**Polar metabolite changes in mouse MEL cells treated with the SHMT inhibitor SHIN1**

Mouse erythroleukemia (MEL) cells in standard folic acid medium were treated with SHIN1 or vehicle for 48 hours. SHIN1 inhibits both cytosolic and mitochondrial serine hydroxymethyltransferase (SHMT1/2), the main source of one-carbon units for folate-dependent purine and thymidylate synthesis. Polar metabolites were measured by targeted HILIC LC-MS.

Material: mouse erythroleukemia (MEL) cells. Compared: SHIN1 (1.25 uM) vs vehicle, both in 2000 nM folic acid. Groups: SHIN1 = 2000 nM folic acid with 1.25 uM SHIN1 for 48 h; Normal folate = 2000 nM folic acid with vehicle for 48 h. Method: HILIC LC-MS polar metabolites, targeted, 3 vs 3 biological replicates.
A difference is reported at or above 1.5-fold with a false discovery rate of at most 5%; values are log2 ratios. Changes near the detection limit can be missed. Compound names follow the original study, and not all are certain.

Of 100 compounds compared, 27 were higher and 17 lower in “SHIN1” than in “Normal folate”.

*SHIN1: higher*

| compound | log2 ratio | replicates agreeing | q |
| --- | --- | --- | --- |
| Serine | +3.7 | 3/3 | 9e-07 |
| PRPP | +2.8 | 3/3 | 3e-05 |
| Tryptophan | +2.8 | 3/3 | 1e-06 |
| Phenylalanine | +2.6 | 3/3 | 2e-05 |
| Glycineamide ribonucleotide | +2.0 | 3/3 | 1e-05 |
| Lysine | +2.0 | 3/3 | 0.0001 |
| Ribose 1-phosphate | +2.0 | 3/3 | 3e-06 |
| CDP-choline | +1.9 | 3/3 | 5e-06 |
| Pantothenic acid | +1.8 | 3/3 | 1e-06 |
| Methionine | +1.8 | 3/3 | 0.0002 |
| Phosphoenolpyruvic acid | +1.7 | 3/3 | 6e-06 |
| Aspartic acid | +1.7 | 3/3 | 4e-06 |
| Cystine | +1.6 | 3/3 | 0.0001 |
| Phosphoethanolamine | +1.5 | 3/3 | 1e-05 |
| 3-Phosphoglyceric acid | +1.2 | 3/3 | 1e-05 |
| AICAR | +1.1 | 3/3 | 0.0007 |
| Histidine | +1.1 | 3/3 | 1e-05 |
| Pyridoxine | +1.0 | 3/3 | 0.0001 |
| Threonine | +1.0 | 3/3 | 1e-05 |
| Creatine | +0.9 | 3/3 | 0.0002 |
| Glutamic acid | +0.8 | 3/3 | 6e-05 |
| Methionine sulfoxide | +0.8 | 3/3 | 5e-05 |
| Leucine | +0.8 | 3/3 | 6e-05 |
| Tyrosine | +0.8 | 3/3 | 0.0001 |
| 2-Oxoglutaric acid | +0.7 | 3/3 | 0.03 |
| Cystathionine | +0.6 | 3/3 | 0.004 |
| GABA | +0.6 | 3/3 | 0.0006 |

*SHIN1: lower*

| molecule | log2 ratio | replicates agreeing | q |
| --- | --- | --- | --- |
| Sedoheptulose 7-phosphate | -3.2 | 3/3 | 1e-06 |
| Argininosuccinic acid | -2.2 | 3/3 | 3e-06 |
| Inosine | -1.5 | 3/3 | 0.0001 |
| dATP | -1.1 | 3/3 | 0.0003 |
| Fumaric acid | -1.0 | 3/3 | 3e-05 |
| ADP | -1.0 | 3/3 | 7e-05 |
| Glycerophosphocholine | -1.0 | 3/3 | 0.0002 |
| ATP | -0.9 | 3/3 | 7e-05 |
| Hypoxanthine | -0.9 | 3/3 | 0.02 |
| ADP-ribose | -0.9 | 3/3 | 3e-05 |
| Malic acid | -0.9 | 3/3 | 3e-05 |
| CAR 3:0 | -0.7 | 3/3 | 0.0002 |
| N-Acetylglutamic acid | -0.7 | 3/3 | 0.005 |
| AMP | -0.7 | 3/3 | 0.0001 |
| Choline | -0.6 | 2/2 | 0.0009 |
| GTP | -0.6 | 3/3 | 0.0003 |
| Succinyl-CoA | -0.6 | 3/3 | 0.007 |

Serine, the SHMT substrate, rises most, and glycineamide ribonucleotide, PRPP and AICAR accumulate as folate-dependent purine synthesis slows. Adenine nucleotides (ATP, ADP, AMP) and sedoheptulose 7-phosphate decline.